Title: Mus musculus Tdo2 – Tryptophan 2,3-dioxygenase [P48776]

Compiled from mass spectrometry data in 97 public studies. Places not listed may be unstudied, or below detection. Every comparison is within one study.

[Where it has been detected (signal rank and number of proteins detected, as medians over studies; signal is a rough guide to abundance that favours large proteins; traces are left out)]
liver — rank 1000 of 4800 (89 studies, middle half 810 to 1300)
hepatocytes — rank 2500 of 7600 (3 studies, 800 to 2900)

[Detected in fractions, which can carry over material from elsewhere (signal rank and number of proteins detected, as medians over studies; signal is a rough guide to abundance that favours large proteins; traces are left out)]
liver, pericentric heterochromatin — rank 260 of 2100 (1 study)
liver, nucleus — rank 450 of 2800 (1 study)
liver, cytoplasm — rank 840 of 6600 (1 study)
liver, membranes — rank 770 of 3500 (1 study)
liver, post-nuclear supernatant — rank 890 of 3800 (1 study)

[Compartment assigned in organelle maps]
cytoplasm — liver

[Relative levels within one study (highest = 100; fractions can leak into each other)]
liver 100, brain 10, kidney 8
liver 100, kidney 16, brain 15
liver 100

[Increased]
SEKI melanoma xenograft cachexia vs tumour-free controls, females, in liver of BALB/c nude mice: 1.3× (n=2)
4 weeks vs 1 week of age, in liver of C57BL/6J mice: 6× (n=10)

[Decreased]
Lrrc58 siRNA B vs scramble siRNA, in primary hepatocytes isolated from mouse liver, cultured: 1.5× (n=5)
Apc/Smad4 intestinal cancer cachexia vs wild-type littermates, females, in liver of C57BL/6N-background mice: 1.4× (n=2)
Apc/Smad4 intestinal cancer cachexia vs wild-type littermates, males, in liver of C57BL/6N-background mice: 1.6× (n=2)
advanced NASH (fibrotic) vs normal, in liver of mice: 1.9× (n=8)
liver-specific Lonp1 knockout vs wild type, in liver of mice: 2.4× (n=3)
hepatocyte-specific Atg7 knockout vs control, in cytoplasmic fraction of livers from 3-month-old C57BL/6 mice: 1.6×
partial hepatectomy vs control, in liver of mice: 1.6× (n=7)
24 h 2D culture of primary hepatocytes vs whole liver, in primary hepatocytes isolated from liver of adult male C57BL/6NTac mice and 2D-cultured vs liver of adult male C57BL/6NTac mice: 2.2× (n=8)

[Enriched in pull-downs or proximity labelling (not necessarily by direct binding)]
GR ChIP vs IgG ChIP, high-fat diet, in anti-GR chromatin pull-downs from liver of mice on a high-fat diet vs anti-IgG chromatin pull-downs from liver of mice on a high-fat diet: 4.1× (n=3)
anti-PER2 immunoprecipitation from wild-type vs Per1/2 knockout extract, in immunoprecipitates from liver nuclear extracts of mice: quantified only in PER2 IP wild-type (n=2)
TRF2 ChIP vs IgG ChIP, in ChIP pull-downs of crosslinked chromatin from mouse liver: 4.1× (n=4)

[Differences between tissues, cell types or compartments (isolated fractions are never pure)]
kidney vs liver, ZT7, in Mus musculus nuclear extract: quantified only in Liver ZT7 (n=3)
kidney vs liver, ZT10, in Mus musculus nuclear extract: quantified only in Liver ZT10 (n=3)
lobule layer 8 vs lobule layer 1, in hepatocytes sorted by CD73 and E-cadherin from mouse liver: 1.8× higher (n=5)
liver vs brain, in Mus musculus: 9.8× higher (n=2)
liver vs brain, in Mus musculus: 6.6× higher (n=2)
lung vs liver, ZT7, in Mus musculus nuclear extract: quantified only in Liver ZT7 (n=3)
lung vs liver, ZT10, in Mus musculus nuclear extract: quantified only in Liver ZT10 (n=3)